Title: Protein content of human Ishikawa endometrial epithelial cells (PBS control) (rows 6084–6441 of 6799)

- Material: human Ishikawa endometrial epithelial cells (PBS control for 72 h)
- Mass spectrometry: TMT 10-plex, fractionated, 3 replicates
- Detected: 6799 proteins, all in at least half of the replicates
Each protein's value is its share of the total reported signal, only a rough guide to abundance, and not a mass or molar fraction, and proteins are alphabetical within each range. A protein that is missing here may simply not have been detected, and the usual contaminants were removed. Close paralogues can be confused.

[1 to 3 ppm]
- AATF – Protein AATF
- ABAT – 4-aminobutyrate aminotransferase, mitochondrial
- ABT1 – Activator of basal transcription 1
- ACOT11 – Acyl-coenzyme A thioesterase 11
- ACSM3 – Acyl-coenzyme A synthetase ACSM3, mitochondrial
- ACTBL2 – Beta-actin-like protein 2
- ACTR3B – Actin-related protein 3B
- ACVR1 – Activin receptor type-1
- ADCK1 – AarF domain-containing protein kinase 1
- ADCY9 – Adenylate cyclase type 9
- ADSS1 – Adenylosuccinate synthetase isozyme 1
- AEBP1 – Adipocyte enhancer-binding protein 1
- AGGF1 – Angiogenic factor with G patch and FHA domains 1
- AMOT – Angiomotin
- AMOTL2 – Angiomotin-like protein 2
- ANKRD11 – Ankyrin repeat domain-containing protein 11
- AP1AR – AP-1 complex-associated regulatory protein
- AP1G2 – AP-1 complex subunit gamma-like 2
- AP1S1 – AP-1 complex subunit sigma-1A
- AP3M2 – AP-3 complex subunit mu-2
- AP4E1 – AP-4 complex subunit epsilon-1
- ARG2 – Arginase-2, mitochondrial
- ARHGAP26 – Rho GTPase-activating protein 26
- ARID5B – AT-rich interactive domain-containing protein 5B
- ARNT2 – Aryl hydrocarbon receptor nuclear translocator 2
- ATAD2B – ATPase family AAA domain-containing protein 2B
- ATG9A – Autophagy-related protein 9A
- B3GAT3 – Galactosylgalactosylxylosylprotein 3-beta-glucuronosyltransferase 3
- B3GNT2 – N-acetyllactosaminide beta-1,3-N-acetylglucosaminyltransferase 2
- B4GALNT1 – Beta-1,4 N-acetylgalactosaminyltransferase 1
- BANP – Protein BANP
- BBS4 – BBSome complex member BBS4
- BCL2L1 – Bcl-2-like protein 1
- BCOR – BCL-6 corepressor
- BMPR2 – Bone morphogenetic protein receptor type-2
- BNIP3 – BCL2/adenovirus E1B 19 kDa protein-interacting protein 3
- BOD1L1 – Biorientation of chromosomes in cell division protein 1-like 1
- BRD9 – Bromodomain-containing protein 9
- BSDC1 – BSD domain-containing protein 1
- C18orf21 – UPF0711 protein C18orf21
- C1orf226 – Uncharacterized protein C1orf226
- C3orf33 – Protein C3orf33
- CACNB3 – Voltage-dependent L-type calcium channel subunit beta-3
- CAMK1D – Calcium/calmodulin-dependent protein kinase type 1D
- CCNE2 – G1/S-specific cyclin-E2
- CDAN1 – Codanin-1
- CDK10 – Cyclin-dependent kinase 10
- CDK14 – Cyclin-dependent kinase 14
- CDT1 – DNA replication factor Cdt1
- CENPI – Centromere protein I
- CENPV – Centromere protein V
- CEP135 – Centrosomal protein of 135 kDa
- CEP250 – Centrosome-associated protein CEP250
- CEP57 – Centrosomal protein of 57 kDa
- CEP76 – Centrosomal protein of 76 kDa
- CFAP36 – Cilia- and flagella-associated protein 36
- CLDND1 – Claudin domain-containing protein 1
- CLTCL1 – Clathrin heavy chain 2
- CNOT6L – CCR4-NOT transcription complex subunit 6-like
- CNPY4 – Protein canopy homolog 4
- CNST – Consortin
- COL15A1 – Collagen alpha-1(XV) chain
- COMMD5 – COMM domain-containing protein 5
- COMMD9 – COMM domain-containing protein 9
- CRLF3 – Cytokine receptor-like factor 3
- CSNK1G1 – Casein kinase I isoform gamma-1
- CSNK1G3 – Casein kinase I isoform gamma-3
- CTDSPL2 – CTD small phosphatase-like protein 2
- CTPS2 – CTP synthase 2
- CTSL – Procathepsin L
- D2HGDH – D-2-hydroxyglutarate dehydrogenase, mitochondrial
- DCAF6 – DDB1- and CUL4-associated factor 6
- DCP2 – m7GpppN-mRNA hydrolase
- DHX33 – ATP-dependent RNA helicase DHX33
- DIS3L – DIS3-like exonuclease 1
- DNAJB5 – DnaJ homolog subfamily B member 5
- DNAJC14 – DnaJ homolog subfamily C member 14
- DNALI1 – Axonemal dynein light intermediate polypeptide 1
- DPH6 – Diphthine--ammonia ligase
- DPM3 – Dolichol-phosphate mannosyltransferase subunit 3
- DUSP23 – Dual specificity protein phosphatase 23
- DUSP6 – Dual specificity protein phosphatase 6
- DUSP9 – Dual specificity protein phosphatase 9
- E2F7 – Transcription factor E2F7
- EEIG2 – EEIG family member 2
- EFNB2 – Ephrin-B2
- EGR3 – Early growth response protein 3
- EHD2 – EH domain-containing protein 2
- EHD3 – EH domain-containing protein 3
- ELP5 – Elongator complex protein 5
- ENTPD5 – Nucleoside diphosphate phosphatase ENTPD5
- EPHA4 – Ephrin type-A receptor 4
- ERN1 – Serine/threonine-protein kinase/endoribonuclease IRE1
- ESAM – Endothelial cell-selective adhesion molecule
- ETV3 – ETS translocation variant 3
- FAM193B – Protein FAM193B
- FAM199X – Protein FAM199X
- FAM20B – Glycosaminoglycan xylosylkinase
- FANCE – Fanconi anemia group E protein
- FBXO11 – F-box only protein 11
- FBXO17 – F-box only protein 17
- FBXW11 – F-box/WD repeat-containing protein 11
- FERRY3 – Ferry endosomal RAB5 effector complex subunit 3
- FGFR1 – Fibroblast growth factor receptor 1
- FHIP1B – FHF complex subunit HOOK-interacting protein 1B
- FIGNL1 – Fidgetin-like protein 1
- FSTL4 – Follistatin-related protein 4
- GBP2 – Guanylate-binding protein 2
- GCHFR – GTP cyclohydrolase 1 feedback regulatory protein
- GDAP2 – Ganglioside-induced differentiation-associated protein 2
- GDPD1 – Lysophospholipase D GDPD1
- GEMIN6 – Gem-associated protein 6
- GEMIN8 – Gem-associated protein 8
- GFER – FAD-linked sulfhydryl oxidase ALR
- GFOD2 – Glucose-fructose oxidoreductase domain-containing protein 2
- GFRA3 – GDNF family receptor alpha-3
- GIGYF1 – GRB10-interacting GYF protein 1
- GLT8D1 – Glycosyltransferase 8 domain-containing protein 1
- GMPR – GMP reductase 1
- GRB7 – Growth factor receptor-bound protein 7
- GRTP1 – Growth hormone-regulated TBC protein 1
- HAND1 – Heart- and neural crest derivatives-expressed protein 1
- HAUS2 – HAUS augmin-like complex subunit 2
- HERC1 – Probable E3 ubiquitin-protein ligase HERC1
- HINT3 – Adenosine 5'-monophosphoramidase HINT3
- HS6ST1 – Heparan-sulfate 6-O-sulfotransferase 1
- HSP90AB4P – Putative heat shock protein HSP 90-beta 4
- HYCC1 – Hyccin
- IFIT1 – Antiviral innate immune response effector IFIT1
- IFT70A – Intraflagellar transport protein 70A
- IKBKB – Inhibitor of nuclear factor kappa-B kinase subunit beta
- INPP5F – Phosphatidylinositide phosphatase SAC2
- IRS2 – Insulin receptor substrate 2
- ITIH5 – Inter-alpha-trypsin inhibitor heavy chain H5
- ITM2C – Integral membrane protein 2C
- JMJD1C – Probable JmjC domain-containing histone demethylation protein 2C
- KANSL3 – KAT8 regulatory NSL complex subunit 3
- KBTBD2 – Kelch repeat and BTB domain-containing protein 2
- KBTBD6 – Kelch repeat and BTB domain-containing protein 6
- KDM5B – Lysine-specific demethylase 5B
- KDM6A – Lysine-specific demethylase 6A
- KHNYN – Protein KHNYN
- KIAA0930 – Uncharacterized protein KIAA0930
- KLHDC7A – Kelch domain-containing protein 7A
- KLHL36 – Kelch-like protein 36
- KMT2D – Histone-lysine N-methyltransferase 2D
- KRIT1 – Krev interaction trapped protein 1
- L3HYPDH – Trans-3-hydroxy-L-proline dehydratase
- LAMA4 – Laminin subunit alpha-4
- LGALS3 – Galectin-3
- LIG4 – DNA ligase 4
- LIMD2 – LIM domain-containing protein 2
- LIMK2 – LIM domain kinase 2
- LIX1L – LIX1-like protein
- LMCD1 – LIM and cysteine-rich domains protein 1
- LPIN2 – Phosphatidate phosphatase LPIN2
- LRCH1 – Leucine-rich repeat and calponin homology domain-containing protein 1
- LRCH2 – Leucine-rich repeat and calponin homology domain-containing protein 2
- LRIG3 – Leucine-rich repeats and immunoglobulin-like domains protein 3
- LRP4 – Low-density lipoprotein receptor-related protein 4
- LTBP1 – Latent-transforming growth factor beta-binding protein 1
- LZTR1 – Leucine-zipper-like transcriptional regulator 1
- MAD2L1BP – MAD2L1-binding protein
- MAD2L2 – Mitotic spindle assembly checkpoint protein MAD2B
- MAP3K5 – Mitogen-activated protein kinase kinase kinase 5
- MAP7D3 – MAP7 domain-containing protein 3
- MAPRE3 – Microtubule-associated protein RP/EB family member 3
- MBD4 – Methyl-CpG-binding domain protein 4
- MBLAC2 – Acyl-coenzyme A thioesterase MBLAC2
- MCM10 – Protein MCM10 homolog
- MED30 – Mediator of RNA polymerase II transcription subunit 30
- MED4 – Mediator of RNA polymerase II transcription subunit 4
- MEX3A – RNA-binding protein MEX3A
- MFSD1 – Lysosomal dipeptide transporter MFSD1
- MFSD6 – Major facilitator superfamily domain-containing protein 6
- MICAL1 – [F-actin]-monooxygenase MICAL1
- MICALL2 – MICAL-like protein 2
- MID1 – E3 ubiquitin-protein ligase Midline-1
- MIEF1 – Mitochondrial dynamics protein MIEF1
- MIER3 – Mesoderm induction early response protein 3
- MINDY3 – Ubiquitin carboxyl-terminal hydrolase MINDY-3
- MLF1 – Myeloid leukemia factor 1
- MMADHC – Cobalamin trafficking protein CblD
- MMP15 – Matrix metalloproteinase-15
- MRPL51 – Large ribosomal subunit protein mL51
- MST1R – Macrophage-stimulating protein receptor
- MT-ATP6 – ATP synthase F(0) complex subunit a
- MTA3 – Metastasis-associated protein MTA3
- MTHFR – Methylenetetrahydrofolate reductase (NADPH)
- MTM1 – Myotubularin
- MTMR3 – Phosphatidylinositol-3,5-bisphosphate 3-phosphatase MTMR3
- MTRES1 – Mitochondrial transcription rescue factor 1
- MTRR – Methionine synthase reductase
- MUS81 – Structure-specific endonuclease subunit MUS81
- MYO9A – Unconventional myosin-IXa
- NAT8L – N-acetylaspartate synthetase
- NBEA – Neurobeachin
- NBEAL2 – Neurobeachin-like protein 2
- NCOA4 – Nuclear receptor coactivator 4
- NCOA7 – Nuclear receptor coactivator 7
- NDEL1 – Nuclear distribution protein nudE-like 1
- NECTIN3 – Nectin-3
- NENF – Neudesin
- NFATC3 – Nuclear factor of activated T-cells, cytoplasmic 3
- NKIRAS1 – NF-kappa-B inhibitor-interacting Ras-like protein 1
- NRBF2 – Nuclear receptor-binding factor 2
- NUBPL – Iron-sulfur cluster transfer protein NUBPL
- NUDT7 – Peroxisomal coenzyme A diphosphatase NUDT7
- NUMBL – Numb-like protein
- NUTF2 – Nuclear transport factor 2
- ODF2 – Outer dense fiber protein 2
- ORC4 – Origin recognition complex subunit 4
- ORMDL2 – ORM1-like protein 2
- OSBP2 – Oxysterol-binding protein 2
- OTULINL – Inactive ubiquitin thioesterase OTULINL
- OXNAD1 – Oxidoreductase NAD-binding domain-containing protein 1
- P4HTM – Transmembrane prolyl 4-hydroxylase
- PAFAH1B2 – Platelet-activating factor acetylhydrolase IB subunit alpha2
- PAN2 – PAN2-PAN3 deadenylation complex catalytic subunit PAN2
- PANK3 – Pantothenate kinase 3
- PDCD6 – Programmed cell death protein 6
- PDE5A – cGMP-specific 3',5'-cyclic phosphodiesterase
- PFKFB3 – 6-phosphofructo-2-kinase/fructose-2,6-bisphosphatase 3
- PGPEP1 – Pyroglutamyl-peptidase 1
- PHC1 – Polyhomeotic-like protein 1
- PHF20L1 – PHD finger protein 20-like protein 1
- PHLDB3 – Pleckstrin homology-like domain family B member 3
- PI4K2B – Phosphatidylinositol 4-kinase type 2-beta
- PIGN – GPI ethanolamine phosphate transferase 1
- PIP5K1C – Phosphatidylinositol 4-phosphate 5-kinase type-1 gamma
- PKN3 – Serine/threonine-protein kinase N3
- PLCD3 – 1-phosphatidylinositol 4,5-bisphosphate phosphodiesterase delta-3
- PLEKHG4 – Puratrophin-1
- PLEKHG4B – Pleckstrin homology domain-containing family G member 4B
- PLP2 – Proteolipid protein 2
- PLPP6 – Polyisoprenoid diphosphate/phosphate phosphohydrolase PLPP6
- PNPLA2 – Patatin-like phospholipase domain-containing protein 2
- PPP2R3A – Serine/threonine-protein phosphatase 2A regulatory subunit B'' subunit alpha
- PRKD3 – Serine/threonine-protein kinase D3
- PRNP – Major prion protein
- PTCD1 – Pentatricopeptide repeat-containing protein 1, mitochondrial
- PTCD2 – Pentatricopeptide repeat-containing protein 2, mitochondrial
- RAB3IL1 – Guanine nucleotide exchange factor for Rab-3A
- RAB4B – Ras-related protein Rab-4B
- RAD54B – DNA repair and recombination protein RAD54B
- RAPGEF1 – Rap guanine nucleotide exchange factor 1
- RAPGEF2 – Rap guanine nucleotide exchange factor 2
- RAPGEF5 – Rap guanine nucleotide exchange factor 5
- RBMS2 – RNA-binding motif, single-stranded-interacting protein 2
- RBX1 – E3 ubiquitin-protein ligase RBX1
- RC3H2 – Roquin-2
- RCE1 – CAAX prenyl protease 2
- RCN3 – Reticulocalbin-3
- REV3L – DNA polymerase zeta catalytic subunit
- RFLNB – Refilin-B
- RFX7 – DNA-binding protein RFX7
- RILPL1 – RILP-like protein 1
- RIOX2 – Ribosomal oxygenase 2
- RNASET2 – Ribonuclease T2
- RNF167 – E3 ubiquitin-protein ligase RNF167
- ROGDI – Protein rogdi homolog
- ROR2 – Tyrosine-protein kinase transmembrane receptor ROR2
- RPIA – Ribose-5-phosphate isomerase
- RPS6KB2 – Ribosomal protein S6 kinase beta-2
- RPS6KC1 – Ribosomal protein S6 kinase delta-1
- RSPRY1 – RING finger and SPRY domain-containing protein 1
- RUFY3 – Protein RUFY3
- SAC3D1 – SAC3 domain-containing protein 1
- SASS6 – Spindle assembly abnormal protein 6 homolog
- SCNN1A – Epithelial sodium channel subunit alpha
- SECISBP2 – Selenocysteine insertion sequence-binding protein 2
- SEMA3A – Semaphorin-3A
- SENP5 – Sentrin-specific protease 5
- SFMBT1 – Scm-like with four MBT domains protein 1
- SFXN4 – Sideroflexin-4
- SH2D5 – SH2 domain-containing protein 5
- SHPRH – E3 ubiquitin-protein ligase SHPRH
- SIPA1 – Signal-induced proliferation-associated protein 1
- SLC25A21 – Mitochondrial 2-oxodicarboxylate carrier
- SLITRK5 – SLIT and NTRK-like protein 5
- SLX9 – Ribosome biogenesis protein SLX9 homolog
- SMG5 – Nonsense-mediated mRNA decay factor SMG5
- SMIM26 – Small integral membrane protein 26
- SMYD4 – Protein-lysine N-methyltransferase SMYD4
- SNAPC4 – snRNA-activating protein complex subunit 4
- SNRNP48 – U11/U12 small nuclear ribonucleoprotein 48 kDa protein
- SNX14 – Sorting nexin-14
- SNX16 – Sorting nexin-16
- SRF – Serum response factor
- SSBP4 – Single-stranded DNA-binding protein 4
- ST7 – Suppressor of tumorigenicity 7 protein
- SYNE3 – Nesprin-3
- SYT13 – Synaptotagmin-13
- TAF3 – Transcription initiation factor TFIID subunit 3
- TANGO6 – Transport and Golgi organization protein 6 homolog
- TASP1 – Threonine aspartase 1
- TBC1D22A – TBC1 domain family member 22A
- TBC1D7 – TBC1 domain family member 7
- TEX9 – Testis-expressed protein 9
- TGFA – Protransforming growth factor alpha
- TGS1 – Trimethylguanosine synthase
- TIMM23 – Mitochondrial import inner membrane translocase subunit Tim23
- TIMM9 – Mitochondrial import inner membrane translocase subunit Tim9
- TMCO3 – Transmembrane and coiled-coil domain-containing protein 3
- TMEM161A – Transmembrane protein 161A
- TMEM62 – Transmembrane protein 62
- TMEM94 – Transmembrane protein 94
- TNFRSF10B – Tumor necrosis factor receptor superfamily member 10B
- TNIK – TRAF2 and NCK-interacting protein kinase
- TNS2 – Tensin-2
- TOMM22 – Mitochondrial import receptor subunit TOM22 homolog
- TOP3B – DNA topoisomerase 3-beta-1
- TP53 – Cellular tumor antigen p53
- TPRKB – EKC/KEOPS complex subunit TPRKB
- TRAPPC10 – Trafficking protein particle complex subunit 10
- TRAPPC14 – Trafficking protein particle complex subunit 14
- TRAPPC5 – Trafficking protein particle complex subunit 5
- TRIT1 – tRNA dimethylallyltransferase
- TSC22D2 – TSC22 domain family protein 2
- TTC39C – Tetratricopeptide repeat protein 39C
- TTC7A – Tetratricopeptide repeat protein 7A
- TTC7B – Tetratricopeptide repeat protein 7B
- TTF1 – Transcription termination factor 1
- TTPAL – Alpha-tocopherol transfer protein-like
- TUBA3E – Tubulin alpha-3E chain
- TUBB4A – Tubulin beta-4A chain
- TWNK – Twinkle mtDNA helicase
- TYRO3 – Tyrosine-protein kinase receptor TYRO3
- UBTD2 – Ubiquitin domain-containing protein 2
- USP25 – Ubiquitin carboxyl-terminal hydrolase 25
- USP32 – Ubiquitin carboxyl-terminal hydrolase 32
- VAMP4 – Vesicle-associated membrane protein 4
- VMA22 – Vacuolar ATPase assembly protein VMA22
- VPS13D – Intermembrane lipid transfer protein VPS13D
- VPS8 – Vacuolar protein sorting-associated protein 8 homolog
- WDR41 – WD repeat-containing protein 41
- WDR81 – WD repeat-containing protein 81
- WNT11 – Protein Wnt-11
- XPO6 – Exportin-6
- XRCC3 – DNA repair protein XRCC3
- XYLT2 – Xylosyltransferase 2
- YEATS2 – YEATS domain-containing protein 2
- ZBTB1 – Zinc finger and BTB domain-containing protein 1
- ZBTB33 – Transcriptional regulator Kaiso
- ZC3H3 – Zinc finger CCCH domain-containing protein 3
- ZCCHC17 – Zinc finger CCHC domain-containing protein 17
- ZDHHC6 – Palmitoyltransferase ZDHHC6
- ZFP91 – E3 ubiquitin-protein ligase ZFP91
- ZNF16 – Zinc finger protein 16
- ZNF281 – Zinc finger protein 281
- ZNF292 – Zinc finger protein 292
- ZNF552 – Zinc finger protein 552
- ZNF629 – Zinc finger protein 629
- ZNF768 – Zinc finger protein 768
- ZNF84 – Zinc finger protein 84
- ZNG1B – Zinc-regulated GTPase metalloprotein activator 1B
- ZSCAN26 – Zinc finger and SCAN domain-containing protein 26
- ZWINT – Outer kinetochore KNL1 complex subunit ZWINT